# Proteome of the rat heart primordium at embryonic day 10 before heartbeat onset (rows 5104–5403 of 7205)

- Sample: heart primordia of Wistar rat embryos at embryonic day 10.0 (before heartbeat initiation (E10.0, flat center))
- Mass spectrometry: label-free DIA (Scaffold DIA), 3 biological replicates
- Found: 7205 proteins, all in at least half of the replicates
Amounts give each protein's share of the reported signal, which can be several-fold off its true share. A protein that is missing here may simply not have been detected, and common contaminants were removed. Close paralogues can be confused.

5104. Slc30a6 | 5 ppm
5105. Smok2a | 5 ppm
5106. Rab3c | 5 ppm
5107. Notch3 | 5 ppm
5108. Zbtb39 | 5 ppm
5109. Emilin2 | 5 ppm
5110. Nde1 | 5 ppm
5111. Fra10ac1 | 5 ppm
5112. Mpo | 5 ppm
5113. Tab2 | 5 ppm
5114. Gorasp1 | 5 ppm
5115. Kif18a | 5 ppm
5116. Mrpl10 | 5 ppm
5117. Mrfap1 | 5 ppm
5118. Mtbp | 5 ppm
5119. Ppfibp2 | 5 ppm
5120. Ralgapb | 5 ppm
5121. Epha2 | 5 ppm
5122. Aldob | 5 ppm
5123. Hic2 | 5 ppm
5124. Brap | 5 ppm
5125. Slc25a12 | 5 ppm
5126. Rabac1 | 4.9 ppm
5127. Aspg | 4.9 ppm
5128. Nsrp1 | 4.9 ppm
5129. Kctd5 | 4.9 ppm
5130. Pik3r3 | 4.9 ppm
5131. Nckap5l | 4.9 ppm
5132. Fahd1 | 4.9 ppm
5133. Foxc2 | 4.9 ppm
5134. Mpp7 | 4.9 ppm
5135. Ccdc18 | 4.9 ppm
5136. Sgf29 | 4.9 ppm
5137. Ammecr1l | 4.9 ppm
5138. Tmem70 | 4.9 ppm
5139. Zcchc7 | 4.9 ppm
5140. Yipf5 | 4.9 ppm
5141. Tram2 | 4.9 ppm
5142. Jagn1 | 4.9 ppm
5143. Ring1 | 4.9 ppm
5144. Smad3 | 4.9 ppm
5145. Reep4 | 4.9 ppm
5146. Gzf1 | 4.9 ppm
5147. Cmc2 | 4.9 ppm
5148. Vkorc1l1 | 4.9 ppm
5149. Clstn1 | 4.9 ppm
5150. Fras1 | 4.9 ppm
5151. Chd6 | 4.9 ppm
5152. Wfs1 | 4.9 ppm
5153. Asnsd1 | 4.8 ppm
5154. Meis2 | 4.8 ppm
5155. Fez2 | 4.8 ppm
5156. Cdca3 | 4.8 ppm
5157. Capn7 | 4.8 ppm
5158. Banp | 4.8 ppm
5159. Actr1b | 4.8 ppm
5160. Sbf1 | 4.8 ppm
5161. Uhrf1bp1 | 4.8 ppm
5162. Vhl | 4.8 ppm
5163. Amz2 | 4.8 ppm
5164. Tasor2 | 4.8 ppm
5165. Camk2d | 4.8 ppm
5166. Tbc1d5 | 4.8 ppm
5167. Zmynd11 | 4.8 ppm
5168. Trim41 | 4.8 ppm
5169. Nme6 | 4.8 ppm
5170. Mtmr14 | 4.8 ppm
5171. Stx7 | 4.8 ppm
5172. Dph7 | 4.8 ppm
5173. Mrps2 | 4.8 ppm
5174. Mrtfa | 4.8 ppm
5175. Rnd3 | 4.8 ppm
5176. Gemin2 | 4.8 ppm
5177. Firrm | 4.7 ppm
5178. Mllt10 | 4.7 ppm
5179. Vamp3 | 4.7 ppm
5180. Zdhhc12 | 4.7 ppm
5181. Top3a | 4.7 ppm
5182. Kat6a | 4.7 ppm
5183. Mmp2 | 4.7 ppm
5184. Dnmbp | 4.7 ppm
5185. Alms1 | 4.7 ppm
5186. Zzef1 | 4.7 ppm
5187. Zbtb2 | 4.7 ppm
5188. Bap1 | 4.7 ppm
5189. Pex3 | 4.7 ppm
5190. Ptpn14 | 4.7 ppm
5191. Uvrag | 4.7 ppm
5192. Akr7a3 | 4.7 ppm
5193. Dbf4 | 4.7 ppm
5194. Smn1 | 4.7 ppm
5195. Hyal2 | 4.7 ppm
5196. Tor1a | 4.7 ppm
5197. Zfpl1 | 4.7 ppm
5198. Glce | 4.7 ppm
5199. Mis18a | 4.7 ppm
5200. Zmym1 | 4.7 ppm
5201. Snx30 | 4.7 ppm
5202. Cog8 | 4.6 ppm
5203. Aplp2 | 4.6 ppm
5204. Serpina10 | 4.6 ppm
5205. Thy1 | 4.6 ppm
5206. Rab27a | 4.6 ppm
5207. Anapc11 | 4.6 ppm
5208. Serpinf1 | 4.6 ppm
5209. RGD1311703 | 4.6 ppm
5210. LOC683897 | 4.6 ppm
5211. Rbm47 | 4.6 ppm
5212. Fem1a | 4.6 ppm
5213. Wrn | 4.6 ppm
5214. Sp2 | 4.6 ppm
5215. Sacs | 4.6 ppm
5216. Ptcd1 | 4.6 ppm
5217. Slc44a2 | 4.6 ppm
5218. Uqcrh | 4.6 ppm
5219. Gba2 | 4.6 ppm
5220. Lxn | 4.6 ppm
5221. Limk1 | 4.6 ppm
5222. Myh7b | 4.6 ppm
5223. Ikbkb | 4.6 ppm
5224. Slc30a9 | 4.6 ppm
5225. Zbtb1 | 4.6 ppm
5226. Tbc1d2b | 4.5 ppm
5227. Ebf3 | 4.5 ppm
5228. Traf2 | 4.5 ppm
5229. Alg11 | 4.5 ppm
5230. Atp11c | 4.5 ppm
5231. Zfp618 | 4.5 ppm
5232. Ano6 | 4.5 ppm
5233. Prkd3 | 4.5 ppm
5234. Timm29 | 4.5 ppm
5235. Mab21l2 | 4.5 ppm
5236. Vamp4 | 4.5 ppm
5237. Osbpl1a | 4.5 ppm
5238. LOC103694328 | 4.5 ppm
5239. Rgs12 | 4.5 ppm
5240. Erbb2 | 4.5 ppm
5241. Phf2 | 4.5 ppm
5242. Ercc4 | 4.5 ppm
5243. Shkbp1 | 4.5 ppm
5244. Pon2 | 4.5 ppm
5245. Mif4gd | 4.5 ppm
5246. Smg5 | 4.5 ppm
5247. Thbs4 | 4.5 ppm
5248. Sntb2 | 4.5 ppm
5249. Dnajb2 | 4.5 ppm
5250. Gstt2 | 4.5 ppm
5251. B4galnt4 | 4.5 ppm
5252. Rnf138 | 4.5 ppm
5253. Slc7a6 | 4.5 ppm
5254. Xdh | 4.5 ppm
5255. Fmo1 | 4.5 ppm
5256. Fgfr1 | 4.5 ppm
5257. Uxs1 | 4.5 ppm
5258. Khdrbs3 | 4.5 ppm
5259. Pomk | 4.5 ppm
5260. Med6 | 4.5 ppm
5261. Trnau1ap | 4.5 ppm
5262. Terf1 | 4.5 ppm
5263. Pacs2 | 4.5 ppm
5264. Slit3 | 4.4 ppm
5265. Dzip3 | 4.4 ppm
5266. Gid8 | 4.4 ppm
5267. Clcn6 | 4.4 ppm
5268. Atpaf1 | 4.4 ppm
5269. Rasal2 | 4.4 ppm
5270. Mllt1 | 4.4 ppm
5271. Hpdl | 4.4 ppm
5272. Wee1 | 4.4 ppm
5273. Prkacb | 4.4 ppm
5274. Net1 | 4.4 ppm
5275. Tgif2 | 4.4 ppm
5276. Spata13 | 4.4 ppm
5277. Ugcg | 4.4 ppm
5278. Acot11 | 4.4 ppm
5279. Cenpu | 4.4 ppm
5280. Usp42 | 4.4 ppm
5281. Donson | 4.4 ppm
5282. Snx8 | 4.4 ppm
5283. Rpf1 | 4.4 ppm
5284. Zfp444 | 4.4 ppm
5285. Nol4l | 4.4 ppm
5286. Rnf34 | 4.4 ppm
5287. Nr2c2 | 4.4 ppm
5288. Prdm2 | 4.4 ppm
5289. Gprasp2 | 4.4 ppm
5290. Zeb1 | 4.4 ppm
5291. Tdrd7 | 4.4 ppm
5292. Slc25a51 | 4.3 ppm
5293. Cnp | 4.3 ppm
5294. Nars2 | 4.3 ppm
5295. Fam204a | 4.3 ppm
5296. Ift52 | 4.3 ppm
5297. Yju2b | 4.3 ppm
5298. Unk | 4.3 ppm
5299. Srek1 | 4.3 ppm
5300. Rnf187 | 4.3 ppm
5301. Ambra1 | 4.3 ppm
5302. Q5M951 UPF0688 protein C1orf174 homolog | 4.3 ppm
5303. Kbtbd8 | 4.3 ppm
5304. Med13 | 4.3 ppm
5305. Apex2 | 4.3 ppm
5306. Slc4a7 | 4.3 ppm
5307. Camk1 | 4.3 ppm
5308. Mtmr12 | 4.3 ppm
5309. Cep55 | 4.3 ppm
5310. Lpcat3 | 4.3 ppm
5311. Zfp592 | 4.3 ppm
5312. Hunk | 4.3 ppm
5313. Ubxn4 | 4.3 ppm
5314. Ranbp6 | 4.3 ppm
5315. Fbxo3 | 4.3 ppm
5316. Lhx5 | 4.3 ppm
5317. Scnm1 | 4.3 ppm
5318. Hif1an | 4.3 ppm
5319. Tceanc2 | 4.3 ppm
5320. Ggnbp2 | 4.3 ppm
5321. Ogfod3 | 4.3 ppm
5322. Lias | 4.3 ppm
5323. Foxp1 | 4.3 ppm
5324. Itga9 | 4.2 ppm
5325. Dcaf5 | 4.2 ppm
5326. Mrpl17 | 4.2 ppm
5327. Kansl1 | 4.2 ppm
5328. Arap3 | 4.2 ppm
5329. Nudt1 | 4.2 ppm
5330. Prepl | 4.2 ppm
5331. Ptcd2 | 4.2 ppm
5332. Eif4ebp1 | 4.2 ppm
5333. Mvb12a | 4.2 ppm
5334. Baz1a | 4.2 ppm
5335. Abcb10 | 4.2 ppm
5336. Bmpr1a | 4.2 ppm
5337. Fntb | 4.2 ppm
5338. Cry2 | 4.2 ppm
5339. Tecpr2 | 4.2 ppm
5340. Tceal1 | 4.2 ppm
5341. Wdr13 | 4.2 ppm
5342. Tmem106b | 4.2 ppm
5343. Sh3pxd2a | 4.2 ppm
5344. Mrps14 | 4.2 ppm
5345. Taf10 | 4.2 ppm
5346. Peli2 | 4.2 ppm
5347. Pgghg | 4.2 ppm
5348. Zranb3 | 4.2 ppm
5349. Ighmbp2 | 4.1 ppm
5350. Pkn1 | 4.1 ppm
5351. Asap1 | 4.1 ppm
5352. Tmem165 | 4.1 ppm
5353. Ep300 | 4.1 ppm
5354. Nsmaf | 4.1 ppm
5355. Arl2bp | 4.1 ppm
5356. Fam117b | 4.1 ppm
5357. Pip4k2b | 4.1 ppm
5358. Azi2 | 4.1 ppm
5359. Myof | 4.1 ppm
5360. Repin1 | 4.1 ppm
5361. Septin5 | 4.1 ppm
5362. Tceal9 | 4.1 ppm
5363. Cd276 | 4.1 ppm
5364. Hif1a | 4.1 ppm
5365. Rab3d | 4.1 ppm
5366. Pcbd1 | 4.1 ppm
5367. Q66H24 Uncharacterized protein C9orf40 homolog | 4.1 ppm
5368. Traf4 | 4.1 ppm
5369. Mt-nd5 | 4.1 ppm
5370. F9 | 4.1 ppm
5371. Mis18bp1 | 4.1 ppm
5372. Psen1 | 4.1 ppm
5373. Tmem181 | 4.1 ppm
5374. Txnip | 4.1 ppm
5375. Frmd6 | 4.1 ppm
5376. M0R6W5 Uncharacterized protein | 4.1 ppm
5377. Ercc6 | 4.1 ppm
5378. Serpinb1a | 4.1 ppm
5379. Ptpmt1 | 4.1 ppm
5380. Sec14l2 | 4 ppm
5381. Mtmr2 | 4 ppm
5382. Faim | 4 ppm
5383. Smarcc2 | 4 ppm
5384. Cdcp1 | 4 ppm
5385. Cenpq | 4 ppm
5386. Atox1 | 4 ppm
5387. Zfp511 | 4 ppm
5388. Proser1 | 4 ppm
5389. Trpc4ap | 4 ppm
5390. Slc9a6 | 4 ppm
5391. Fbxo6 | 4 ppm
5392. Acot1 | 4 ppm
5393. Tma16 | 4 ppm
5394. Ccdc141 | 4 ppm
5395. Pank3 | 4 ppm
5396. Lpin2 | 4 ppm
5397. Cdk19 | 4 ppm
5398. Efnb3 | 4 ppm
5399. Dipk2a | 4 ppm
5400. Npl | 4 ppm
5401. Fars2 | 4 ppm
5402. Mcat | 4 ppm
5403. Mllt3 | 3.9 ppm